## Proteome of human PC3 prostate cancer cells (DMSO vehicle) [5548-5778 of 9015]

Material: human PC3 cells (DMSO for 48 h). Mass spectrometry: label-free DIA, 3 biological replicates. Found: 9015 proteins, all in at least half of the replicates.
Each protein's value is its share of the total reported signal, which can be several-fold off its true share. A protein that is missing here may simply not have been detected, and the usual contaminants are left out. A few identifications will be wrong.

• FOXA1, Hepatocyte nuclear factor 3-alpha	14 ppm
• IFT140, Intraflagellar transport protein 140 homolog	14 ppm
• SAV1, Protein salvador homolog 1	14 ppm
• NBEAL2, Neurobeachin-like protein 2	14 ppm
• SETD2, Histone-lysine N-methyltransferase SETD2	14 ppm
• RABGAP1L, Rab GTPase-activating protein 1-like	14 ppm
• TANC1, Protein TANC1	14 ppm
• FARP1, FERM, ARHGEF and pleckstrin domain-containing protein 1	14 ppm
• DUS1L, tRNA-dihydrouridine(16/17) synthase [NAD(P)(+)]-like	14 ppm
• SDHAF4, Succinate dehydrogenase assembly factor 4, mitochondrial	14 ppm
• CCDC9B, Coiled-coil domain-containing protein 9B	14 ppm
• RMDN2, Regulator of microtubule dynamics protein 2	14 ppm
• NAF1, H/ACA ribonucleoprotein complex non-core subunit NAF1	14 ppm
• CBX2, Chromobox protein homolog 2	14 ppm
• TENT4B, Terminal nucleotidyltransferase 4B	14 ppm
• NQO2, Ribosyldihydronicotinamide dehydrogenase [quinone]	14 ppm
• TYK2, Non-receptor tyrosine-protein kinase TYK2	14 ppm
• ARNT, Aryl hydrocarbon receptor nuclear translocator	14 ppm
• PAN3, PAN2-PAN3 deadenylation complex subunit PAN3	14 ppm
• DNMBP, Dynamin-binding protein	14 ppm
• PTP4A2, Protein tyrosine phosphatase type IVA 2	14 ppm
• DPAGT1, UDP-N-acetylglucosamine--dolichyl-phosphate N-acetylglucosaminephosphotransferase	14 ppm
• PRXL2C, Peroxiredoxin-like 2C	14 ppm
• ZC3H18, Zinc finger CCCH domain-containing protein 18	14 ppm
• BCL9, B-cell CLL/lymphoma 9 protein	14 ppm
• RNF169, E3 ubiquitin-protein ligase RNF169	14 ppm
• RBM23, Probable RNA-binding protein 23	14 ppm
• BMAL2, Basic helix-loop-helix ARNT-like protein 2	14 ppm
• BTBD2, BTB/POZ domain-containing protein 2	13 ppm
• LRRC42, Leucine-rich repeat-containing protein 42	13 ppm
• MAP2K7, Dual specificity mitogen-activated protein kinase kinase 7	13 ppm
• RTN3, Reticulon-3	13 ppm
• PWWP2A, PWWP domain-containing protein 2A	13 ppm
• SNF8, Vacuolar-sorting protein SNF8	13 ppm
• ZBTB1, Zinc finger and BTB domain-containing protein 1	13 ppm
• BRD3, Bromodomain-containing protein 3	13 ppm
• COA3, Cytochrome c oxidase assembly factor 3 homolog, mitochondrial	13 ppm
• MLF2, Myeloid leukemia factor 2	13 ppm
• RABEP2, Rab GTPase-binding effector protein 2	13 ppm
• ADIPOR1, Adiponectin receptor protein 1	13 ppm
• TTC19, Tetratricopeptide repeat protein 19, mitochondrial	13 ppm
• TROAP, Tastin	13 ppm
• ZNF830, Zinc finger protein 830	13 ppm
• CEP43, Centrosomal protein 43	13 ppm
• JPH1, Junctophilin-1	13 ppm
• NAT1, Arylamine N-acetyltransferase 1	13 ppm
• ABHD5, 1-acylglycerol-3-phosphate O-acyltransferase ABHD5	13 ppm
• TCEAL1, Transcription elongation factor A protein-like 1	13 ppm
• MAPKBP1, Mitogen-activated protein kinase-binding protein 1	13 ppm
• NOVA1, RNA-binding protein Nova-1	13 ppm
• TTC21B, Tetratricopeptide repeat protein 21B	13 ppm
• RABEP1, Rab GTPase-binding effector protein 1	13 ppm
• PRKCZ, Protein kinase C zeta type	13 ppm
• LRRC1, Leucine-rich repeat-containing protein 1	13 ppm
• TEAD1, Transcriptional enhancer factor TEF-1	13 ppm
• KCTD9, BTB/POZ domain-containing protein KCTD9	13 ppm
• SPART, Spartin	13 ppm
• PHYH, Phytanoyl-CoA dioxygenase, peroxisomal	13 ppm
• STIM2, Stromal interaction molecule 2	13 ppm
• NMI, N-myc-interactor	13 ppm
• PDLIM2, PDZ and LIM domain protein 2	13 ppm
• MAPRE2, Microtubule-associated protein RP/EB family member 2	13 ppm
• NDUFC2, NADH dehydrogenase [ubiquinone] 1 subunit C2	13 ppm
• SHKBP1, SH3KBP1-binding protein 1	13 ppm
• AKAP17A, A-kinase anchor protein 17A	13 ppm
• SUPT3H, Transcription initiation protein SPT3 homolog	13 ppm
• DNAH6, Dynein axonemal heavy chain 6	13 ppm
• NR3C1, Glucocorticoid receptor	13 ppm
• FBXL12, F-box/LRR-repeat protein 12	13 ppm
• ARPIN, Arpin	13 ppm
• CDK19, Cyclin-dependent kinase 19	13 ppm
• RTTN, Rotatin	13 ppm
• ZCCHC2, Zinc finger CCHC domain-containing protein 2	13 ppm
• ZFP36L1, mRNA decay activator protein ZFP36L1	13 ppm
• LRSAM1, E3 ubiquitin-protein ligase LRSAM1	13 ppm
• UBL7, Ubiquitin-like protein 7	13 ppm
• CCNB2, G2/mitotic-specific cyclin-B2	13 ppm
• BOLA1, BolA-like protein 1	13 ppm
• NRDE2, Nuclear exosome regulator NRDE2	13 ppm
• PAPOLG, Poly(A) polymerase gamma	13 ppm
• MAP2, Microtubule-associated protein 2	13 ppm
• MCM9, DNA helicase MCM9	13 ppm
• BTBD9, BTB/POZ domain-containing protein 9	13 ppm
• IVNS1ABP, Influenza virus NS1A-binding protein	13 ppm
• C1orf50, Uncharacterized protein C1orf50	13 ppm
• INPP5F, Phosphatidylinositide phosphatase SAC2	13 ppm
• FGF2, Fibroblast growth factor 2	13 ppm
• SYTL2, Synaptotagmin-like protein 2	13 ppm
• SLC27A3, Long-chain fatty acid transport protein 3	13 ppm
• MAFF, Transcription factor MafF	13 ppm
• SLC35E2B, Solute carrier family 35 member E2B	13 ppm
• TOMM5, Mitochondrial import receptor subunit TOM5 homolog	13 ppm
• TMEM201, Transmembrane protein 201	13 ppm
• CINP, Cyclin-dependent kinase 2-interacting protein	13 ppm
• DNAJC16, DnaJ homolog subfamily C member 16	13 ppm
• MAD2L2, Mitotic spindle assembly checkpoint protein MAD2B	13 ppm
• HINT3, Adenosine 5'-monophosphoramidase HINT3	13 ppm
• AGAP3, Arf-GAP with GTPase, ANK repeat and PH domain-containing protein 3	13 ppm
• PPP1R12C, Protein phosphatase 1 regulatory subunit 12C	13 ppm
• ZNF496, Zinc finger protein 496	13 ppm
• PIEZO1, Piezo-type mechanosensitive ion channel component 1	13 ppm
• AP5S1, AP-5 complex subunit sigma-1	13 ppm
• PRAME, Melanoma antigen preferentially expressed in tumors	13 ppm
• IFIT3, Interferon-induced protein with tetratricopeptide repeats 3	13 ppm
• PAXIP1, PAX-interacting protein 1	13 ppm
• MON1B, Vacuolar fusion protein MON1 homolog B	13 ppm
• ADARB1, Double-stranded RNA-specific editase 1	13 ppm
• MSRB3, Methionine-R-sulfoxide reductase B3	13 ppm
• ALKBH3, Alpha-ketoglutarate-dependent dioxygenase alkB homolog 3	13 ppm
• SLC25A51, Mitochondrial nicotinamide adenine dinucleotide transporter SLC25A51	13 ppm
• KANSL2, KAT8 regulatory NSL complex subunit 2	13 ppm
• MTRR, Methionine synthase reductase	13 ppm
• TLE5, TLE family member 5	13 ppm
• ZFYVE26, Zinc finger FYVE domain-containing protein 26	13 ppm
• DPP4, Dipeptidyl peptidase 4	13 ppm
• AKT2, RAC-beta serine/threonine-protein kinase	13 ppm
• DDX55, ATP-dependent RNA helicase DDX55	13 ppm
• ST3GAL6, Type 2 lactosamine alpha-2,3-sialyltransferase	13 ppm
• OSGEPL1, tRNA N6-adenosine threonylcarbamoyltransferase, mitochondrial	13 ppm
• DTNB, Dystrobrevin beta	13 ppm
• TAOK2, Serine/threonine-protein kinase TAO2	13 ppm
• LAMC1, Laminin subunit gamma-1	13 ppm
• BLTP3B, Bridge-like lipid transfer protein family member 3B	13 ppm
• ARGLU1, Arginine and glutamate-rich protein 1	13 ppm
• CNOT7, CCR4-NOT transcription complex subunit 7	13 ppm
• P3H4, Endoplasmic reticulum protein SC65	13 ppm
• TCF20, Transcription factor 20	13 ppm
• PIP5K1C, Phosphatidylinositol 4-phosphate 5-kinase type-1 gamma	13 ppm
• ZMYM1, Zinc finger MYM-type protein 1	13 ppm
• CYP2U1, Cytochrome P450 2U1	13 ppm
• SYNM, Synemin	13 ppm
• PITPNM1, Membrane-associated phosphatidylinositol transfer protein 1	13 ppm
• NDUFAF8, NADH dehydrogenase [ubiquinone] 1 alpha subcomplex assembly factor 8	13 ppm
• ZFYVE9, Zinc finger FYVE domain-containing protein 9	13 ppm
• TDRD7, Tudor domain-containing protein 7	13 ppm
• DOLPP1, Dolichyldiphosphatase 1	13 ppm
• TRAPPC13, Trafficking protein particle complex subunit 13	13 ppm
• TUBB2B, Tubulin beta-2B chain	13 ppm
• PEX5, Peroxisomal targeting signal 1 receptor	13 ppm
• ENDOD1, Endonuclease domain-containing 1 protein	13 ppm
• ZDHHC12, Palmitoyltransferase ZDHHC12	13 ppm
• EPS8, Epidermal growth factor receptor kinase substrate 8	13 ppm
• SLC37A4, Glucose-6-phosphate exchanger SLC37A4	13 ppm
• ELF1, ETS-related transcription factor Elf-1	13 ppm
• ATP11B, Phospholipid-transporting ATPase IF	13 ppm
• TADA1, Transcriptional adapter 1	13 ppm
• ABCC5, ATP-binding cassette sub-family C member 5	13 ppm
• BLTP3A, Bridge-like lipid transfer protein family member 3A	13 ppm
• SAP130, Histone deacetylase complex subunit SAP130	13 ppm
• TRIP6, Thyroid receptor-interacting protein 6	13 ppm
• SZRD1, SUZ RNA-binding domain-containing	13 ppm
• WBP4, WW domain-binding protein 4	13 ppm
• GM2A, Ganglioside GM2 activator	13 ppm
• ULBP2, UL16-binding protein 2	13 ppm
• IFT56, Intraflagellar transport protein 56	13 ppm
• PPCDC, Phosphopantothenoylcysteine decarboxylase	13 ppm
• JAG1, Protein jagged-1	13 ppm
• MRPS21, Small ribosomal subunit protein bS21m	13 ppm
• ZNF574, Zinc finger protein 574	13 ppm
• PYROXD1, Pyridine nucleotide-disulfide oxidoreductase domain-containing protein 1	13 ppm
• DCUN1D3, DCN1-like protein 3	13 ppm
• ARHGAP45, Rho GTPase-activating protein 45	13 ppm
• CPNE2, Copine-2	13 ppm
• ZNF22, Zinc finger protein 22	13 ppm
• PPM1H, Protein phosphatase 1H	13 ppm
• DMD, Dystrophin	13 ppm
• CCDC88A, Girdin	13 ppm
• INTS15, Integrator complex subunit 15	13 ppm
• MTMR4, Phosphatidylinositol-3,5-bisphosphate 3-phosphatase MTMR4	13 ppm
• ARB2A, Cotranscriptional regulator ARB2A	13 ppm
• KANK1, KN motif and ankyrin repeat domain-containing protein 1	13 ppm
• BLOC1S5, Biogenesis of lysosome-related organelles complex 1 subunit 5	13 ppm
• DPCD, Protein DPCD	13 ppm
• ZMIZ1, Zinc finger MIZ domain-containing protein 1	13 ppm
• IKBKG, NF-kappa-B essential modulator	13 ppm
• TCF25, Ribosome quality control complex subunit TCF25	13 ppm
• CWC15, Spliceosome-associated protein CWC15 homolog	13 ppm
• ERC1, ELKS/Rab6-interacting/CAST family member 1	13 ppm
• ZNHIT6, Box C/D snoRNA protein 1	13 ppm
• RAB2B, Ras-related protein Rab-2B	12 ppm
• REPS2, RalBP1-associated Eps domain-containing protein 2	12 ppm
• TTC7B, Tetratricopeptide repeat protein 7B	12 ppm
• ATG13, Autophagy-related protein 13	12 ppm
• MICU1, Calcium uptake protein 1, mitochondrial	12 ppm
• NOCT, Nocturnin	12 ppm
• LYRM2, LYR motif-containing protein 2	12 ppm
• UBE2F, NEDD8-conjugating enzyme UBE2F	12 ppm
• DIPK2A, Divergent protein kinase domain 2A	12 ppm
• CCDC174, Coiled-coil domain-containing protein 174	12 ppm
• ZYG11B, Protein zyg-11 homolog B	12 ppm
• RBM4B, RNA-binding protein 4B	12 ppm
• STK17B, Serine/threonine-protein kinase 17B	12 ppm
• APEX2, DNA-(apurinic or apyrimidinic site) endonuclease 2	12 ppm
• MT-ND4, NADH-ubiquinone oxidoreductase chain 4	12 ppm
• SARG, Specifically androgen-regulated gene protein	12 ppm
• DMAC2, Distal membrane-arm assembly complex protein 2	12 ppm
• BCR, Breakpoint cluster region protein	12 ppm
• MTFR1, Mitochondrial fission regulator 1	12 ppm
• TRAPPC14, Trafficking protein particle complex subunit 14	12 ppm
• SAC3D1, SAC3 domain-containing protein 1	12 ppm
• PPL, Periplakin	12 ppm
• FADD, FAS-associated death domain protein	12 ppm
• AGA, N(4)-(beta-N-acetylglucosaminyl)-L-asparaginase	12 ppm
• SH2D5, SH2 domain-containing protein 5	12 ppm
• FLYWCH2, FLYWCH family member 2	12 ppm
• TAF1, Transcription initiation factor TFIID subunit 1	12 ppm
• ZNF195, Zinc finger protein 195	12 ppm
• EMC10, ER membrane protein complex subunit 10	12 ppm
• TUBAL3, Tubulin alpha chain-like 3	12 ppm
• FAM111B, Serine protease FAM111B	12 ppm
• FRA10AC1, Protein FRA10AC1	12 ppm
• ZNF24, Zinc finger protein 24	12 ppm
• RND3, Rho-related GTP-binding protein RhoE	12 ppm
• NAT14, Probable N-acetyltransferase 14	12 ppm
• MND1, Meiotic nuclear division protein 1 homolog	12 ppm
• DHRS3, Short-chain dehydrogenase/reductase 3	12 ppm
• CWF19L2, CWF19-like protein 2	12 ppm
• MCL1, Induced myeloid leukemia cell differentiation protein Mcl-1	12 ppm
• FHL3, Four and a half LIM domains protein 3	12 ppm
• PHACTR4, Phosphatase and actin regulator 4	12 ppm
• AIG1, Androgen-induced gene 1 protein	12 ppm
• MBIP, MAP3K12-binding inhibitory protein 1	12 ppm
• TYW1, S-adenosyl-L-methionine-dependent tRNA 4-demethylwyosine synthase TYW1	12 ppm
• BOLA3, BolA-like protein 3	12 ppm
• PDK2, [Pyruvate dehydrogenase (acetyl-transferring)] kinase isozyme 2, mitochondrial	12 ppm
• NR2C2, Nuclear receptor subfamily 2 group C member 2	12 ppm
• NUF2, Kinetochore protein Nuf2	12 ppm
• BLTP2, Bridge-like lipid transfer protein family member 2	12 ppm
• MAGI3, Membrane-associated guanylate kinase, WW and PDZ domain-containing protein 3	12 ppm
• CDCA5, Sororin	12 ppm
• ILRUN, Protein ILRUN	12 ppm